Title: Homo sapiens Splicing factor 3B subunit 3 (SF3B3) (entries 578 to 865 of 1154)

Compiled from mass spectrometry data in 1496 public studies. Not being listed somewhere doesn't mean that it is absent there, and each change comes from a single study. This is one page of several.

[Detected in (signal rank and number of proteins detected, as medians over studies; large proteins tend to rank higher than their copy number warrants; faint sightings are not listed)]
- OVSAHO cells	no. 780 of 5000 (1 study)
- cardiac microtissue	no. 640 of 3300 (1 study)
- ACH-3P cells	no. 570 of 2600 (1 study)
- MDA-MB-415 cells	no. 710 of 4000 (1 study)
- H226 cells	no. 630 of 3100 (1 study)
- macrophages	no. 680 of 3600 (2 studies, 600 to 760)
- cardiac endothelial cells	no. 1000 of 8400 (1 study)
- kidney tubulointerstitium	no. 940 of 6800 (1 study)
- testis	no. 710 of 3900 (2 studies, 430 to 990)
- adrenal gland	no. 910 of 6300 (3 studies, 430 to 1000)
- intermediate monocytes	no. 740 of 4100 (1 study)
- kidney endothelial cells	no. 1100 of 8500 (1 study)
- dermis	no. 580 of 2500 (2 studies, 250 to 910)
- colon organoids	no. 670 of 3300 (3 studies, 300 to 770)
- induced hepatocytes	no. 890 of 5900 (1 study)
- glioblastoma cells	no. 820 of 5000 (6 studies, 160 to 1200)
- colon mucosa	no. 710 of 3700 (4 studies, 570 to 910)
- cultured adipocytes	no. 910 of 6000 (1 study)
- IMR-32 cells	no. 660 of 3200 (1 study)
- paraganglioma	no. 690 of 3500 (1 study)
- HGEK-16 gingival keratinocytes (Homo sapiens with Aggregatibacter aphrophilus)	no. 680 of 3300 (1 study)
- limbal epithelial stem cells	no. 760 of 4100 (1 study)
- lung endothelial cells	no. 1100 of 8500 (1 study)
- vertebra bone marrow	no. 880 of 5400 (1 study)
- LGG275 astrocytoma cells	no. 870 of 5300 (1 study)
- epithelial cells	no. 640 of 2900 (1 study)
- prostate tumor xenograft	no. 470 of 1500 (1 study)
- RCC4 cells	no. 970 of 6300 (1 study)
- stem cell-derived cardiomyocyte aggregates	no. 770 of 4000 (1 study)
- aortic smooth muscle cells	no. 890 of 5300 (1 study)
- articular chondrocytes	no. 1000 of 7200 (1 study)
- OMM2.5 cells	no. 710 of 3400 (1 study)
- blood neutrophils	no. 720 of 3500 (10 studies, middle half 590 to 940)
- THP-1 cells (Homo sapiens with Mycobacterium marinum)	no. 680 of 3100 (1 study)
- liver endothelial cells	no. 1100 of 8400 (1 study)
- bronchial epithelial cells (Homo sapiens with Severe acute respiratory syndrome-related coronavirus)	no. 910 of 5400 (1 study)
- SK-HEP-1 cells	no. 750 of 3600 (1 study)
- HGEK-16 gingival keratinocytes (Homo sapiens with Aggregatibacter aphrophilus with Aggregatibacter actinomycetemcomitans)	no. 720 of 3300 (1 study)
- 143B cells	no. 840 of 4500 (1 study)
- pancreatic tumor	no. 890 of 5100 (4 studies, 850 to 1000)
- MUTZ-3 cells	no. 810 of 4200 (1 study)
- JSQ-3 cells	no. 720 of 3300 (1 study)
- pancreatic islets	no. 870 of 4700 (3 studies, 370 to 930)
- SK-BR-3 cells	no. 950 of 5600 (3 studies, 240 to 2300)
- bronchial epithelial cells (Homo sapiens with Severe acute respiratory syndrome coronavirus 2)	no. 930 of 5400 (1 study)
- transplanted colon organoids	no. 870 of 4700 (1 study)
- tonsil	no. 760 of 3600 (2 studies, 720 to 810)
- BT40 cells	no. 870 of 4600 (1 study)
- Tig120 fibroblasts	no. 760 of 3500 (1 study)
- CaOV3 cells	no. 920 of 5000 (1 study)
- skeletal muscle organoids	no. 400 of 920 (1 study)
- breast	no. 850 of 4200 (4 studies, 410 to 1300)
- vertebra	no. 990 of 5700 (1 study)
- BEAS-2B cells	no. 660 of 2500 (3 studies, 360 to 1300)
- mature scar	no. 500 of 1400 (1 study)
- pancreas	no. 790 of 3600 (6 studies, 590 to 1300)
- iPSC-derived macrophages	no. 890 of 4500 (4 studies, 750 to 1600)
- HFF-1 cells	no. 910 of 4700 (4 studies, 410 to 1100)
- gastric tumor tissue immune cells	no. 540 of 1600 (1 study)
- LN-18 cells	no. 630 of 2300 (1 study)
- lung alveoli	no. 550 of 1700 (1 study)
- lung	no. 760 of 3200 (10 studies, middle half 550 to 1100)
- keratinocytes	no. 860 of 4100 (6 studies, 280 to 1000)
- exocrine pancreas parenchyma	no. 670 of 2500 (1 study)
- kidney tubules	no. 950 of 5000 (1 study)
- bone marrow	no. 840 of 3800 (2 studies, 420 to 1300)
- monocytes	no. 730 of 2900 (4 studies, 590 to 1200)
- intrahepatic cholangiocarcinoma cell lines	no. 700 of 2700 (1 study)
- iPSC-derived skeletal muscle cells	no. 460 of 1200 (1 study)
- cardiac organoids	no. 990 of 5200 (2 studies, 920 to 1100)
- Huh-7 Lunet cells	no. 710 of 2700 (1 study)
- low-grade serous ovarian carcinoma cell lines	no. 1000 of 5500 (1 study)
- coronary artery endothelial cells	no. 870 of 3900 (4 studies, 310 to 1100)
- intestinal organoid monolayers (Homo sapiens with microbial community)	no. 1100 of 6300 (1 study)
- amniotic fluid cells	no. 730 of 2700 (1 study)
- skin fibroblasts	no. 880 of 3900 (10 studies, middle half 480 to 1400)
- blood outgrowth endothelial cells	no. 1300 of 8300 (1 study)
- cartilage chondrocytes	no. 780 of 3100 (1 study)
- coronary artery smooth muscle cells	no. 900 of 4000 (1 study)
- Purkinje cells	no. 830 of 3400 (1 study)
- bone marrow mesenchymal progenitor cells	no. 840 of 3500 (1 study)
- outer annulus fibrosus	no. 560 of 1500 (1 study)
- prefrontal cortex	no. 1300 of 8500 (1 study)
- liver spheroids	no. 1100 of 5900 (1 study)
- tumor-associated macrophages	no. 990 of 4700 (2 studies, 890 to 1100)
- olfactory mucosa	no. 840 of 3300 (1 study)
- metastatic pancreatic ductal adenocarcinoma tumor	no. 1200 of 7000 (1 study)
- thyroid	no. 660 of 2000 (2 studies, 160 to 1200)
- myoblasts (Homo sapiens with Zika virus)	no. 840 of 3300 (1 study)
- esophagus	no. 850 of 3400 (5 studies, 150 to 1400)
- skull	no. 950 of 4200 (2 studies, 950 to 960)
- meningioma	no. 690 of 2100 (1 study)
- WI-38 cells	no. 740 of 2500 (1 study)
- bone marrow mesenchymal stromal cells	no. 1000 of 4800 (2 studies, 790 to 1300)
- HCC1937 cells	no. 950 of 4100 (1 study)
- bile duct	no. 1000 of 4600 (1 study)
- synovial fibroblasts	no. 1200 of 6000 (1 study)
- bone marrow plasma cells	no. 1000 of 4900 (2 studies, 300 to 1800)
- prostate cancer organoids	no. 1300 of 7100 (1 study)
- HMEC-1 cells	no. 870 of 3300 (1 study)
- skeletal muscle myotubes	no. 880 of 3400 (2 studies, 440 to 1300)
- brain	no. 1000 of 4700 (5 studies, 750 to 2000)
- skin dermal-epidermal junction	no. 460 of 920 (1 study)
- neutrophils	no. 850 of 3100 (4 studies, 420 to 1400)
- bronchial epithelial cells	no. 940 of 3700 (3 studies, 610 to 960)
- gingiva	no. 590 of 1400 (1 study)
- pheochromocytoma cells	no. 930 of 3600 (1 study)
- myoblasts	no. 810 of 2700 (2 studies, 730 to 880)
- monocyte-derived dendritic cells	no. 720 of 2100 (1 study)
- jejunal mucosa	no. 1300 of 6400 (1 study)
- ileum	no. 930 of 3500 (1 study)
- monocyte-derived macrophages	no. 1000 of 4300 (9 studies, middle half 790 to 1400)
- circulating osteoprogenitor cells	no. 840 of 2900 (1 study)
- epidermis	no. 710 of 2100 (4 studies, 230 to 1000)
- C3A cells	no. 930 of 3400 (1 study)
- gastric tumor tissue	no. 610 of 1500 (1 study)
- podocytes	no. 820 of 2700 (2 studies, 770 to 870)
- hippocampal graft (Homo sapiens with Mus musculus)	no. 1400 of 7600 (1 study)
- AMO-1 cells	no. 1000 of 3900 (2 studies, 550 to 1500)
- skin	no. 950 of 3400 (11 studies, middle half 730 to 1200)
- HFF cells infected with parasites (Toxoplasma gondii with Homo sapiens)	no. 1000 of 4000 (1 study)
- upper respiratory tract swabs (Homo sapiens with Severe acute respiratory syndrome coronavirus 2)	no. 560 of 1200 (1 study)
- placenta	no. 650 of 1600 (3 studies, 640 to 740)
- kidney	no. 980 of 3600 (6 studies, 580 to 1400)
- SCC61 cells	no. 940 of 3300 (1 study)
- embryo	no. 570 of 1200 (1 study)
- pelvis bone marrow	no. 1200 of 5500 (1 study)
- blastocyst	no. 1300 of 5800 (1 study)
- stem cell-derived islets	no. 1100 of 4700 (1 study)
- olfactory neuroepithelial cells	no. 900 of 2900 (1 study)
- SQ20B cells	no. 950 of 3200 (1 study)
- epidermis of skin equivalent	no. 1000 of 3700 (1 study)
- ovary	no. 1000 of 3600 (2 studies, 840 to 1200)
- mature monocyte-derived dendritic cells (Homo sapiens with human herpesvirus 1)	no. 1000 of 3800 (1 study)
- cerebellar cortex	no. 470 of 790 (1 study)
- dermal fibroblasts	no. 1200 of 5300 (10 studies, middle half 770 to 1700)
- microglia	no. 1400 of 7200 (1 study)
- mature monocyte-derived dendritic cells (Homo sapiens with human herpesvirus 2)	no. 1100 of 3800 (1 study)
- intracellular in epithelial cells (Pseudomonas aeruginosa with Homo sapiens)	no. 1100 of 4200 (1 study)
- iPSC-derived midbrain dopaminergic neurons	no. 1400 of 6800 (2 studies, 1100 to 1700)
- H1975 cells	no. 950 of 3000 (1 study)
- differentiated SH-SY5Y cells	no. 630 of 1300 (1 study)
- monocyte-derived mature dendritic cells (Homo sapiens with Human alphaherpesvirus 2)	no. 1100 of 3900 (1 study)
- skull bone marrow	no. 1200 of 4300 (1 study)
- alveoli	no. 660 of 1400 (1 study)
- cerebellum	no. 1100 of 3700 (5 studies, 860 to 1200)
- sonicate fluid	no. 920 of 2700 (1 study)
- QH cells	no. 1100 of 3500 (1 study)
- breast lobules	no. 530 of 900 (1 study)
- ascending colon	no. 850 of 2300 (1 study)
- colon	no. 1200 of 4300 (7 studies, 660 to 1300)
- hepatocytes	no. 1100 of 3500 (7 studies, 870 to 1900)
- primary hepatocytes	no. 1300 of 5400 (2 studies, 1300 to 1400)
- HCA2 fibroblasts	no. 810 of 2000 (1 study)
- H1944 cells	no. 940 of 2700 (1 study)
- fibroblastic foci	no. 820 of 2000 (2 studies, 520 to 1100)
- skin organoid epidermis	no. 1500 of 7100 (1 study)
- urinary bladder	no. 1200 of 4600 (1 study)
- lung airway cells	no. 710 of 1500 (1 study)
- monocyte-derived mature dendritic cells	no. 1200 of 3900 (1 study)
- rectal cancer	no. 1200 of 4000 (1 study)
- mature monocyte-derived dendritic cells	no. 1200 of 3800 (1 study)
- air-liquid interface bronchial epithelial cultures (Homo sapiens with Rhinovirus C)	no. 820 of 1900 (1 study)
- high-grade glioma	no. 1100 of 3500 (2 studies, 280 to 1900)
- esophageal epithelium	no. 940 of 2500 (1 study)
- colon goblet cells	no. 1600 of 6800 (1 study)
- liver	no. 1300 of 4700 (21 studies, middle half 980 to 1500)
- ABC-1 cells	no. 1100 of 3300 (1 study)
- cerebellar white matter	no. 570 of 890 (1 study)
- head and neck squamous cell carcinoma tumor	no. 1900 of 9200 (1 study)
- pancreatic ductal adenocarcinoma cells	no. 740 of 1400 (1 study)
- HEK293A cells	no. 1300 of 4400 (1 study)
- iPSC-derived neural stem cells (Homo sapiens with Zika virus)	no. 760 of 1500 (1 study)
- jejunal enterocytes	no. 1500 of 6200 (1 study)
- myotubes	no. 990 of 2500 (3 studies, 700 to 1100)
- carotid atherosclerotic plaque	no. 1300 of 4400 (1 study)
- 3D bone model	no. 1100 of 3300 (1 study)
- epiretinal membrane	no. 680 of 1200 (1 study)
- striatum	no. 580 of 840 (1 study)
- iPSC-derived neural stem cells	no. 780 of 1500 (1 study)
- heart left ventricle	no. 1500 of 5500 (3 studies, 1300 to 1600)
- brown adipocytes	no. 1100 of 3100 (1 study)
- skeletal muscle fibers	no. 1100 of 2800 (2 studies, 970 to 1200)
- monocyte-derived mature dendritic cells (Homo sapiens with Human alphaherpesvirus 1)	no. 1300 of 3900 (1 study)
- HEK293T cells (Homo sapiens with Human immunodeficiency virus 1)	no. 610 of 890 (1 study)
- ileal surface epithelium	no. 660 of 1100 (1 study)
- gastric tumor stroma	no. 810 of 1500 (1 study)
- thoracic aorta	no. 1700 of 6800 (1 study)
- maternal-fetal contact region	no. 720 of 1200 (1 study)
- proximal colon	no. 820 of 1600 (1 study)
- distal colon	no. 830 of 1600 (1 study)
- iPSC-derived neural stem cells (Homo sapiens with Dengue virus)	no. 810 of 1500 (1 study)
- PANC-1 and stellate cell co-culture	no. 980 of 2200 (1 study)
- prostate	no. 1100 of 2500 (3 studies, 670 to 1300)
- pancreatic tumor stroma	no. 940 of 1900 (1 study)
- surgical drain fluid	no. 880 of 1700 (1 study)
- glioblastoma tumor	no. 1200 of 3100 (1 study)
- HFF-1 cells (Homo sapiens with Monkeypox virus)	no. 1200 of 3000 (1 study)
- VL-17A cells	no. 1700 of 6100 (1 study)
- brainstem	no. 1400 of 4000 (1 study)
- spleen	no. 1300 of 3200 (1 study)
- glomeruli	no. 1400 of 3800 (2 studies, 1100 to 1700)
- OE19 cells	no. 1300 of 3200 (1 study)
- menstrual blood-derived mesenchymal stem cells	no. 810 of 1300 (1 study)
- entorhinal cortex	no. 1600 of 4800 (1 study)
- colon submucosa/wall	no. 1300 of 3000 (1 study)
- cardiac fibroblasts	no. 1300 of 3200 (2 studies, 630 to 2000)
- sputum	no. 1200 of 2600 (1 study)
- visceral adipose tissue	no. 1200 of 2400 (2 studies, 980 to 1300)
- cytotrophoblast progenitor cells	no. 1300 of 2900 (1 study)
- terminal ileum	no. 940 of 1500 (1 study)
- left ventricle	no. 1700 of 5000 (5 studies, 1300 to 2400)
- duodenum	no. 950 of 1500 (1 study)
- BJ fibroblasts	no. 1200 of 2500 (1 study)
- CA1 region of hippocampus	no. 1800 of 5300 (1 study)
- olfactory bulb	no. 1400 of 3000 (2 studies, 1300 to 1500)
- cerebral cortex	no. 1800 of 5500 (5 studies, 540 to 2200)
- oral squamous cell carcinoma tissue	no. 1000 of 1700 (1 study)
- bronchoalveolar lavage fluid	no. 1700 of 4600 (1 study)
- HepaRG cells	no. 1200 of 2300 (2 studies, 760 to 1700)
- meninges	no. 1300 of 2800 (2 studies, 1300 to 1400)
- 2-cell embryo	no. 2000 of 6100 (1 study)
- HCT-15 cells	no. 2000 of 5900 (2 studies, 630 to 3300)
- adipocytes	no. 1600 of 3700 (2 studies, 880 to 2200)
- anterior lens capsule	no. 1900 of 5500 (1 study)
- subcutaneous adipose tissue	no. 1600 of 3900 (3 studies, 1300 to 2800)
- decidua	no. 1100 of 1900 (1 study)
- middle temporal gyrus	no. 1500 of 3200 (1 study)
- sensorimotor cortex	no. 1500 of 3200 (1 study)
- premotor cortex	no. 1600 of 3700 (1 study)
- perirhinal cortex	no. 1900 of 4900 (1 study)
- glomerulus	no. 1200 of 1900 (3 studies, 840 to 1200)
- adrenal medulla	no. 1400 of 2400 (1 study)
- heart	no. 1600 of 3500 (4 studies, 680 to 2100)
- left atrium	no. 2000 of 5300 (1 study)
- white matter	no. 1700 of 3600 (3 studies, 1200 to 1700)
- myocardium	no. 1500 of 2800 (1 study)
- left ventricle myocardium	no. 1500 of 2800 (1 study)
- occipital cortex	no. 1800 of 3800 (1 study)
- hepatocyte spheroids	no. 1700 of 3200 (3 studies, 1600 to 1800)
- seminal vesicle	no. 1300 of 1800 (1 study)
- trigeminal ganglion	no. 1400 of 2300 (1 study)
- tumor interstitial fluid	no. 1400 of 2200 (1 study)
- temporal lobe	no. 1900 of 3800 (1 study)
- hippocampus	no. 2000 of 4200 (3 studies, 1900 to 2400)
- soleus muscle	no. 1800 of 3600 (1 study)
- right atrium	no. 2300 of 5200 (2 studies, 2100 to 2400)
- appendix	no. 1400 of 2000 (1 study)
- stratum corneum	no. 1900 of 3500 (1 study)
- amnion	no. 1500 of 2100 (1 study)
- gingival crevicular fluid (Homo sapiens with microbial community)	no. 1600 of 2500 (1 study)
- skeletal muscle	no. 2100 of 4200 (5 studies, 860 to 3400)
- aortic valve	no. 2000 of 3800 (1 study)
- dorsolateral prefrontal cortex	no. 1800 of 2800 (1 study)
- muscle-tendon tissue	no. 1800 of 3000 (1 study)
- germinal vesicle oocytes	no. 2600 of 6000 (1 study)
- temporal cortex	no. 2300 of 4800 (2 studies, 2000 to 2700)
- parietal cortex	no. 2000 of 3700 (1 study)
- right atrial appendage	no. 2100 of 3900 (1 study)
- tear fluid	no. 1900 of 3100 (3 studies, 1700 to 2200)
- temporal artery	no. 2400 of 4200 (1 study)
- femoral artery	no. 2200 of 3600 (1 study)
- interventricular septum	no. 2700 of 5400 (1 study)
- frontal cortex	no. 2400 of 4100 (3 studies, 2100 to 2500)
- substantia nigra	no. 2700 of 5000 (2 studies, 2300 to 3100)
- sperm	no. 2900 of 5000 (4 studies, 1700 to 3200)

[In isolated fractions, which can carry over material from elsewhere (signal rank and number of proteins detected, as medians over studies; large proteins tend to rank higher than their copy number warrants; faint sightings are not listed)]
- RPE1 cells, chromatin	no. 25 of 4600 (1 study)
- HEK293F cells, nucleus	no. 51 of 5100 (1 study)
- HEK293 cells, chromatin	no. 72 of 4500 (1 study)
- KBM-7 cells, chromatin	no. 67 of 3200 (1 study)
- fibroblasts, nucleus	no. 100 of 6600 (1 study)
- fibroblasts, nucleus (Homo sapiens with Murine respirovirus)	no. 100 of 6600 (1 study)
- pancreatic cancer cell lines, culture medium	no. 90 of 4100 (1 study)
- HAP1 cells, nucleus	no. 72 of 2400 (1 study)
- U2OS cells, chromatin	no. 90 of 3600 (2 studies, 68 to 110)
- fetal cortex cerebroids, insoluble extracellular matrix fraction	no. 80 of 2500 (1 study)
- Huh7 cells, nucleus	no. 110 of 4200 (1 study)
- colorectal cancer cell lines, culture medium	no. 110 of 4100 (1 study)
- foreskin fibroblasts, nucleus	no. 120 of 4500 (1 study)
- HCT116 cells, nucleus	no. 100 of 3100 (4 studies, 25 to 170)
- HEK293T cells, microsomes	no. 160 of 6400 (1 study)
- U2OS cells, microtubule-enriched residue	no. 110 of 2800 (1 study)
- metastatic melanoma tissue, extracellular vesicles	no. 170 of 6000 (1 study)
- lung cancer cell lines, culture medium	no. 150 of 4100 (1 study)
- DiFi cells, extracellular nanoparticles	no. 91 of 1300 (1 study)
- PC-3 cells, extracellular vesicles	no. 150 of 3600 (1 study)
- keratinocytes, integrin adhesion complexes	no. 100 of 1500 (1 study)
- H1703 cells, culture medium	no. 89 of 1100 (1 study)